## ALMS1 – Centrosome-associated protein ALMS1, Homo sapiens

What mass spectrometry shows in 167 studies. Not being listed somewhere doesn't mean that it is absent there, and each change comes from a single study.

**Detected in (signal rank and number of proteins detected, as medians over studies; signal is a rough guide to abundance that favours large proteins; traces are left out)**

- meninges [no. 66 of 3100 (1 study)]
- skull [no. 140 of 5100 (1 study)]
- vertebra [no. 220 of 5700 (1 study)]
- pancreatic cancer cells [no. 430 of 6300 (1 study)]
- D283 Med cells [no. 560 of 9600 (1 study)]
- Merkel cell carcinoma xenograft tumor (Homo sapiens with Mus musculus) [no. 740 of 11000 (1 study)]
- pelvis [no. 570 of 5400 (1 study)]
- exocrine pancreas [no. 820 of 6700 (1 study)]
- cancer cell lines [no. 1000 of 7300 (1 study)]
- temporal cortex [no. 900 of 4300 (1 study)]
- H441 cells [no. 1400 of 7600 (1 study)]
- iPSC-derived endothelial cells [no. 1600 of 6700 (1 study)]
- skull bone marrow [no. 1300 of 4300 (1 study)]
- pancreatic islets [no. 1700 of 6900 (1 study)]
- HUVEC [no. 1300 of 4000 (2 studies)]
- RC-K8 cells [no. 1900 of 7800 (1 study)]
- cerebral organoids [no. 1700 of 6100 (3 studies, 930 to 3000)]
- 1321N1 cells [no. 2300 of 11000 (1 study)]
- tonsil [no. 1700 of 5000 (1 study)]
- SeAx cells [no. 1500 of 3500 (1 study)]
- hCMEC/D3 cells [no. 1900 of 5500 (2 studies, 1300 to 2400)]
- sperm [no. 1300 of 2600 (7 studies, 90 to 3200)]
- white matter [no. 1600 of 3600 (1 study)]
- H9 embryonic stem cells [no. 1900 of 4600 (1 study)]
- HAP1 cells [no. 2500 of 7900 (4 studies, 620 to 5000)]
- HFF-1 cells [no. 1800 of 4000 (1 study)]
- embryoid bodies [no. 2400 of 7200 (1 study)]
- KM12 cells [no. 2400 of 6700 (1 study)]
- induced pluripotent stem cells [no. 2700 of 7500 (10 studies, middle half 2300 to 4100)]
- prostate cancer organoids [no. 2700 of 7100 (1 study)]
- iPSC-derived neurons [no. 3000 of 8200 (2 studies, 320 to 5600)]
- CD34+ hematopoietic stem/progenitor cells [no. 2800 of 7000 (1 study)]
- KARPAS-45 cells [no. 2000 of 3400 (1 study)]
- COR-L24 cells [no. 3200 of 8500 (1 study)]
- embryonic stem cells [no. 3400 of 9000 (3 studies, 2500 to 3900)]
- SW480 cells [no. 3300 of 8000 (2 studies, 2400 to 4200)]
- K562 cells [no. 3300 of 8100 (5 studies, 1800 to 5500)]
- bone marrow mesenchymal stem cells [no. 3100 of 7100 (1 study)]
- HEK293 cells [no. 3200 of 7400 (8 studies, middle half 2000 to 4000)]
- peripheral blood leukemia cells [no. 2800 of 5700 (2 studies, 2600 to 3000)]
- intestinal organoid monolayers (Homo sapiens with microbial community) [no. 3000 of 6300 (1 study)]
- MDA-MB-468 cells [no. 3900 of 11000 (1 study)]
- intestinal organoid monolayers [no. 3000 of 6300 (1 study)]
- HCT116 cells [no. 3700 of 9000 (3 studies, 3600 to 5900)]
- osteosarcoma cells [no. 3300 of 7100 (1 study)]
- Caco-2 cells [no. 3000 of 6000 (2 studies, 2900 to 3200)]
- HSMM-C3 cells [no. 2500 of 4100 (1 study)]
- HaCaT cells (Homo sapiens with Human alphaherpesvirus 1) [no. 3200 of 6600 (1 study)]
- KBM-7 cells [no. 3500 of 7500 (1 study)]
- MIA PaCa-2 cells [no. 3400 of 6900 (2 studies, 3100 to 3700)]
- osteoblasts [no. 3400 of 7100 (1 study)]
- giant cell tumor of bone cells [no. 3500 of 7000 (1 study)]
- dermal fibroblasts [no. 3200 of 5900 (1 study)]
- OCI-Ly1 cells [no. 3700 of 7900 (1 study)]
- KYSE-270 cells [no. 3900 of 8300 (1 study)]
- Mast97 cells [no. 4000 of 8700 (1 study)]
- 143B cells [no. 2900 of 4500 (1 study)]
- MDA-MB-231 cells [no. 3700 of 7300 (3 studies, 2900 to 4500)]
- medulloblastoma tumor [no. 3900 of 8300 (1 study)]
- H4 cells [no. 3100 of 5100 (1 study)]
- RH36 cells [no. 2800 of 4300 (1 study)]
- MAST109 cells [no. 4100 of 8700 (1 study)]
- nasal epithelium ALI culture [no. 2900 of 4300 (1 study)]
- pelvis bone marrow [no. 3300 of 5500 (1 study)]
- T-ALL cells [no. 3800 of 7500 (1 study)]
- nasal epithelium ALI culture (Homo sapiens with Severe acute respiratory syndrome coronavirus 2) [no. 2900 of 4300 (1 study)]
- KM12C cells [no. 3700 of 6800 (1 study)]
- prostate cancer cells [no. 4400 of 9600 (1 study)]
- mesenchymal stem cells [no. 3800 of 6900 (2 studies, 2800 to 4700)]
- SH-SY5Y cells [no. 4300 of 8700 (7 studies, 1700 to 4900)]
- U2OS cells [no. 4200 of 8300 (4 studies, 2500 to 5600)]
- vertebra bone marrow [no. 3400 of 5400 (1 study)]
- induced neurons [no. 4100 of 7800 (2 studies, 2800 to 5400)]
- LS180 cells [no. 4800 of 11000 (1 study)]
- H460 cells [no. 3800 of 6500 (1 study)]
- medulloblastoma [no. 4200 of 7700 (2 studies, 3900 to 4400)]
- Huh7 cells [no. 5000 of 11000 (1 study)]
- NALM-6 cells [no. 4400 of 8100 (1 study)]
- tumor [no. 3800 of 6200 (1 study)]
- SK-MEL-28 cells [no. 5100 of 11000 (1 study)]
- A673 cells [no. 3900 of 6300 (1 study)]
- A375 cells [no. 4300 of 7500 (2 studies, 2700 to 5800)]
- SW620 cells [no. 4100 of 6800 (1 study)]
- HaCaT cells [no. 4300 of 7500 (2 studies, 3100 to 5400)]
- KCNR cells [no. 4600 of 8700 (1 study)]
- Ewing sarcoma cells [no. 4300 of 7300 (1 study)]
- RD cells [no. 4500 of 7700 (2 studies, 2600 to 6300)]
- HT-29 cells [no. 4600 of 8300 (2 studies, 2500 to 6800)]
- iPSC-derived neuronal cells [no. 4500 of 7600 (1 study)]
- K029A cells [no. 4200 of 6600 (1 study)]
- KM12SM cells [no. 4300 of 6700 (1 study)]
- BT-20 cells [no. 4700 of 8100 (1 study)]
- OPM-2 cells [no. 4800 of 8100 (1 study)]
- iPSC-derived cardiac cells [no. 4400 of 6800 (1 study)]
- A549 cells [no. 4600 of 7500 (5 studies, 3800 to 6000)]
- NB1 cells [no. 4900 of 8300 (2 studies, 4100 to 5800)]
- SUM159PT cells [no. 4600 of 7200 (1 study)]
- foreskin fibroblasts [no. 4600 of 7200 (1 study)]
- A2780 cells [no. 4600 of 7300 (1 study)]
- LP-1 cells [no. 5000 of 8100 (1 study)]
- hESC-derived organoids [no. 4700 of 7200 (1 study)]
- renal proximal tubular epithelial cells (Homo sapiens with BK polyomavirus) [no. 4900 of 7500 (1 study)]
- iPSC-derived cardiomyocytes [no. 6000 of 11000 (1 study)]
- renal proximal tubular epithelial cells [no. 5000 of 7500 (1 study)]
- urothelial cells (Homo sapiens with BK polyomavirus) [no. 5300 of 7500 (1 study)]
- urothelial cells [no. 5300 of 7500 (1 study)]
- HMy2.C1R cells [no. 5400 of 7700 (1 study)]
- Flp-In T-REx 293 cells [no. 5700 of 8300 (1 study)]
- lymphoma cell lines [no. 6400 of 9100 (1 study)]

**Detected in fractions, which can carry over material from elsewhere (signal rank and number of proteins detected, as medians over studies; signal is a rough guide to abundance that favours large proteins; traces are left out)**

- KE-37 cells, centrosomes [no. 94 of 3000 (1 study)]
- T47D cells, mitochondria [no. 140 of 2100 (1 study)]
- MDA-MB-231 cells, mitochondria [no. 150 of 2100 (1 study)]
- MCF-12F cells, mitochondria [no. 300 of 2100 (1 study)]
- MRC-5 cells, membranes [no. 240 of 870 (1 study)]
- H1299 cells, nuclear inclusions [no. 950 of 3300 (1 study)]

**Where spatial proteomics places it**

- cytosol, including cytoskeleton [HCC827 cells, NCI-H322 cells]
- centrosome [HEK293 cells]

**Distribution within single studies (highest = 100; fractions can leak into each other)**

- induced pluripotent stem cells 100, embryoid bodies 79, foreskin fibroblasts 31
- induced pluripotent stem cells 100, HT-29 cells 41, RKO cells 37
- COR-L24 cells 100, KYSE-270 cells 57
- skull 100, vertebra 58, pelvis 23
- fractions of HEK293T cells: SEC61b-positive ER membrane vesicles 100, microsomes 19, whole 11

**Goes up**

- 3D culture vs 2D adherent culture, control shGFP cells, in human A673 Ewing sarcoma cells: 1.9× (n=3)
- iPSC 201B7 vs parental dermal fibroblasts, in human induced pluripotent stem cells 201B7 vs human dermal fibroblasts HDF1388 in culture: quantified only in iPSC (n=3)
- LIN28A overexpression vs empty vector, in human K562 cells stably transduced with a lentiviral vector: 1.4× (n=3)
- 100 nM CG-428 (2 h) vs DMSO, in human KM-12 colorectal cancer cells: 1.9× (n=3)
- large cell neuroendocrine carcinoma vs adenocarcinoma, in early-stage non-small cell lung cancer tumours: 1.3× (n=10)
- differentiated vs undifferentiated, wild type, in human SH-SY5Y neuroblastoma cells: 3.2× (n=3)

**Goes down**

- 6 Gy irradiation (48 h) vs untreated, in PBRM1 knockout cells, in human 1BR3-hTERT immortalized fibroblasts: 2.1× (n=2)
- EBV infection (2 days) vs uninfected, in primary B cells isolated from human peripheral blood and cultured: 1.4× (n=3)
- EBV infection (4 days) vs uninfected, in primary B cells isolated from human peripheral blood and cultured: 1.9× (n=3)
- EBV infection (7 days) vs uninfected, in primary B cells isolated from human peripheral blood and cultured: 2.1× (n=3)
- EBV infection (14 days) vs uninfected, in primary B cells isolated from human peripheral blood and cultured: 2.1× (n=3)
- EBV infection (28 days) vs uninfected, in primary B cells isolated from human peripheral blood and cultured: 2× (n=3)
- cortical organoids (IDMA medium) vs undifferentiated iPSCs, in 10-week cortical organoids differentiated from human induced pluripotent stem cells vs human induced pluripotent stem cells (UCLiOO017-A-1 line): quantified only in iPSC (n=3)
- covalent PIN1 inhibitor CL41 vs DMSO, in cultured human cells: 1.5× (n=2)
- covalent PIN1 inhibitor CL71 vs DMSO, in cultured human cells: 1.4× (n=2)
- embryoid body differentiation vs undifferentiated stem cells, in embryoid bodies differentiated from human HS980 embryonic stem cells vs human HS980 embryonic stem cells: 1.4× (n=3)
- Torin2 (24 h) vs DMSO, in human HMC3 microglial cells: 1.7× (n=3)
- Inflachromene (5 days) vs untreated, in proliferative early-passage human IMR90 lung fibroblasts: quantified only in untreated (n=3)
- serum starvation (0.01% FBS, 1 day) vs complete medium, in proliferative early-passage human IMR90 lung fibroblasts: 1.6× (n=3)
- replicative senescence vs proliferative cells, in human IMR90 lung fibroblasts: 1.7× (n=4)
- Ngn2-induced neurons (18 days) vs hiPSCs, in human hiPSC-derived Ngn2-induced neurons vs human hiPSCs: 4.1× (n=2)
- day 1 vs day 0 of neuronal differentiation, in H9 human embryonic stem cells differentiating into induced neurons by NGN2 induction: 1.5× (n=2)
- day 2 vs day 0 of neuronal differentiation, in H9 human embryonic stem cells differentiating into induced neurons by NGN2 induction: 2.4× (n=2)
- day 4 vs day 0 of neuronal differentiation, in H9 human embryonic stem cells differentiating into induced neurons by NGN2 induction: 2.2× (n=2)
- day 6 vs day 0 of neuronal differentiation, in H9 human embryonic stem cells differentiating into induced neurons by NGN2 induction: 2.1× (n=2); this study has 3 more such comparisons
- day 7 of neuronal induction vs undifferentiated iPSCs, in human iPSC-derived cells carrying doxycycline-inducible NGN2, cultured feeder-free: quantified only in iPSC (n=3)
- day 7 of neuronal differentiation vs undifferentiated iPSCs, in human KOLF2.1J iPSCs differentiated into neurons in culture: 1.6× (n=5)
- day 1 vs day 0 of doxycycline-induced NGN3 differentiation, in human NGN3-inducible iPSC-derived neurons (NGN3m line) differentiated in culture: 1.9× (n=3)
- day 3 vs day 0 of doxycycline-induced NGN3 differentiation, in human NGN3-inducible iPSC-derived neurons (NGN3m line) differentiated in culture: 2.2× (n=3)
- day 5 vs day 0 of doxycycline-induced NGN3 differentiation, in human NGN3-inducible iPSC-derived neurons (NGN3m line) differentiated in culture: quantified only in Day 0 (n=3)
- day 4 of differentiation vs day 0 iPSCs, in human Ff-I01 iPSCs differentiated into hepatocyte-like cells in 2D culture: 1.8× (n=2)
- day 7 of differentiation vs day 0 iPSCs, in human Ff-I01 iPSCs differentiated into hepatocyte-like cells in 2D culture: 1.7× (n=3)
- day 9 of differentiation vs day 0 iPSCs, in human Ff-I01 iPSCs differentiated into hepatocyte-like cells in 2D culture: 1.7× (n=3)
- day 11 of differentiation vs day 0 iPSCs, in human Ff-I01 iPSCs differentiated into hepatocyte-like cells in 2D culture: 1.8× (n=3)
- day 21 of differentiation vs day 0 iPSCs, in human Ff-I01 iPSCs differentiated into hepatocyte-like cells in 2D culture: 2.6× (n=3)
- palbociclib (7 days) vs DMSO, in serum-containing medium, in human MDA-MB-231 breast cancer cells: 1.4× (n=2)
- palbociclib (7 days) vs DMSO, serum-free medium for the last 24 h, in human MDA-MB-231 breast cancer cells: 1.4× (n=3)
- PRLX-93936 (500 nM, 10 h) vs DMSO, in human PANC-1 pancreatic cancer cells: 1.7× (n=3)
- day 18 vs day 0 of neuronal induction, 3D culture, in human ReNcell neural stem cells differentiated into neurons: 1.9× (n=2)
- FT671 vs DMSO, undifferentiated, in human SH-SY5Y neuroblastoma cells: 2.6× (n=3)
- differentiation for 10 days vs undifferentiated, wild type, in human SH-SY5Y neuroblastoma cells: 2.4× (n=3)
- 500 nM decitabine vs untreated, in human SKOV3-IP1 ovarian cancer cells: quantified only in control (n=3)
- Nutlin-3a (24 h) vs DMSO, in parental cells, in human U2OS osteosarcoma cells: 1.6× (n=10)

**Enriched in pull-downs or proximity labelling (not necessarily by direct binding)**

- EIF4A2-BirA-FLAG BioID vs EGFP-BirA-FLAG BioID, in human cells expressing BirA-FLAG fusion proteins, biotin-labelled proteins: 2.2× (n=2)
- N-terminally tagged ULK1 proximity labeling vs HA-miniTURBO-GFP, in miniTURBO proximity-labeling pull-downs from human cells stably expressing HA-miniTURBO constructs: 2× (n=3)
- C-terminally tagged ULK1 proximity labeling vs HA-miniTURBO-GFP, in miniTURBO proximity-labeling pull-downs from human cells stably expressing HA-miniTURBO constructs: 2.8× (n=3)
- UXT BioID vs EGFP BioID, with FBS, in streptavidin pull-downs of BioID-labelled proteins from human Flp-In T-REx 293 cells: 2.8× (n=3)
- UXT BioID vs EGFP BioID, starvation, in streptavidin pull-downs of BioID-labelled proteins from human Flp-In T-REx 293 cells: 2.2× (n=3)
- FLAG-TurboID-UPF1 vs FLAG-TurboID alone, in wild-type cells, in streptavidin pull-downs of biotinylated proteins from human Flp-In T-REx 293 cells expressing FLAG-TurboID constructs: quantified only in UPF1 WT (n=3)
- BirA-ADAR1 p150 EAA mutant vs BirA-GFP, both interferon alpha 2a treated, in BioID proximity-labeling pull-downs from human Flp-In T-REx 293 cells: quantified only in p150 EAA IFN (n=3)
- anti-IGF2BP3 pull-down with RNase wash vs control IgG, DMSO vehicle, in anti-IGF2BP3 or control IgG immunoprecipitates from human HCT116 cells: 26× (n=3)
- RNPS1 RRM-TurboID vs NLS-TurboID control, in streptavidin pull-downs of biotinylated proteins from human HEK293 Flp-In T-REx cells expressing FLAG-TurboID constructs: quantified only in RNPS1 RRM (n=4)
- TurboID-SCAPER pull-down vs untagged cells, both with combretastatin A4, in streptavidin pull-downs of biotinylated proteins from human Flp-In T-REx HEK293 cells: 3.2× (n=2)
- HA-miniTurboID-DPP9 S730A pull-down vs cells without bait, both with thapsigargin, in streptavidin pull-downs of biotinylated proteins from human HEK293 DPP9 knockout Flp-In T-REx cells: quantified only in mTB-DPP9 S730A bait (n=2)
- BioID-Myc-EYA4 pull-down vs BioID-Myc alone, in streptavidin pull-downs of biotinylated proteins from human HEK293T cells expressing BioID-Myc constructs: 7.7× (n=4)
- TRMT112-BirA* pull-down vs BirA* alone, in BioID streptavidin pull-downs from human HEK293T cells: 3× (n=5)
- ALMS1-sfGFP pull-down vs untagged control pull-down, in anti-GFP pull-downs from human HEK293T cells: 400× (n=7)
- TurboID::SQSTM1 pull-down vs TurboID alone, in streptavidin pull-downs of biotinylated proteins from human HEK-293T cells transduced with lentiviral constructs: 3.4× (n=4)
- BioID1-LRRK2 pull-down vs BioID1 tag alone, in BioID1 streptavidin pull-downs from human HEK293T cells: quantified only in BioID1-LRRK2 (n=8)
- Ac4GalNAz-labelled pull-down vs vehicle (DMSO) pull-down, in streptavidin pull-downs of newly synthesized extracellular matrix proteins from human NCI-H358 lung carcinoma cell tumoroids: quantified only in tumoroid Ac4GalNAz (n=4)

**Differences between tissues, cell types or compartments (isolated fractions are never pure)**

- fibroblasts vs iPSCs, in Homo sapiens: 3.3× lower (n=3)
- foreskin fibroblasts vs HS980 embryonic stem cells, in Homo sapiens: 1.5× lower (n=3)
- HT-29 cells vs iPSCs, in Homo sapiens: 2.4× lower (n=3)
- RKO cells vs iPSCs, in Homo sapiens: 2.6× lower (n=3)
- skull vs pelvis, in Homo sapiens: 4.3× higher (n=15)
- skull vs vertebra, in Homo sapiens: 1.7× higher (n=15)

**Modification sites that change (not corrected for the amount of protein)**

- K1008 acetylation (Q8TCU4): MS-275 (3 µM, 24 h) vs untreated, in human HAP1 cells: 1.4× lower (n=3)
- K1150 acetylation (Q8TCU4): MS-275 (3 µM, 24 h) vs untreated, in human HAP1 cells: 1.3× lower (n=3)
- K1197 acetylation (Q8TCU4): MS-275 (3 µM, 24 h) vs untreated, in human HAP1 cells: 1.4× lower (n=3)
- K2147 acetylation (Q8TCU4): MS-275 (3 µM, 24 h) vs untreated, in human HAP1 cells: 1.5× lower (n=3)
- K3058 acetylation (Q8TCU4): MS-275 (3 µM, 24 h) vs untreated, in human HAP1 cells: 1.9× lower (n=3)
- K3058 acetylation (Q8TCU4): catalytically inactive HDAC2 transgene vs wild type, in human HAP1 cells: 1.8× lower (n=3)
- K3100 acetylation (Q8TCU4): MS-275 (3 µM, 24 h) vs untreated, in human HAP1 cells: 1.3× lower (n=3)
- S2632 phosphorylation (Q8TCU4): cisplatin for 24 h vs untreated, V5-CT45 cells, in human OVCAR5 ovarian cancer cells: 2.2× lower (n=4)
- S2704 phosphorylation (Q8TCU4): glucagon vs vehicle, in human hepatocellular carcinoma cells, phosphopeptide-enriched: 2.2× lower (n=4)
- S2947 phosphorylation (Q8TCU4): 30 min anti-IgM stimulation vs unstimulated, both with DMSO solvent, in human BL-2 Burkitt lymphoma cells: 1.5× higher (n=2)
- S2962 phosphorylation (Q8TCU4): 30 min anti-IgM stimulation vs unstimulated, both with DMSO solvent, in human BL-2 Burkitt lymphoma cells: 1.5× higher (n=2)
- S3781 phosphorylation (Q8TCU4): okadaic acid vs untreated, in human retinal pigment epithelial cells: 1.5× higher (n=3)
- S3960 phosphorylation (Q8TCU4): 10% serum (10 min) vs untreated, in human cardiac myocytes (HCM) in culture: 9.6× higher (n=4)
- S464 phosphorylation (Q8TCU4): cisplatin for 24 h vs untreated, V5 control cells, in human OVCAR5 ovarian cancer cells: 1.8× lower (n=4)
- S464 phosphorylation (Q8TCU4): vvDD-IL2 vaccinia virus infection vs mock, in human PANC-1 pancreatic carcinoma cells: 1.5× lower (n=4)
- T1704 phosphorylation (Q8TCU4): 10% serum (10 min) vs untreated, in human ML-1 cells: 130× lower (n=4)